**infC (Translation initiation factor IF-3) in Pseudomonas putida**

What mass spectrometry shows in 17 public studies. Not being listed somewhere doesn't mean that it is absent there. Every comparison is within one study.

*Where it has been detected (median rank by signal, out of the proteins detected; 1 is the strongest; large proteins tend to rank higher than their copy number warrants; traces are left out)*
cultured cells [rank 210 of 2000 (16 studies, middle half 180 to 280)]

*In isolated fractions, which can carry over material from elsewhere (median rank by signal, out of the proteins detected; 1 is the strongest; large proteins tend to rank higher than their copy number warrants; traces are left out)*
cultured cells, membranes [rank 580 of 2400 (1 study)]

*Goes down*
2-aminoethylphosphonate as sole phosphorus source vs low phosphate, in membrane-enriched fraction of cultured Pseudomonas putida BIRD-1 ΔaepXVW mutant cells: 4-fold (n=3)
acetate vs glucose as carbon source, in Pseudomonas putida KT2440 wild-type strain cultures: 1.5-fold (n=3)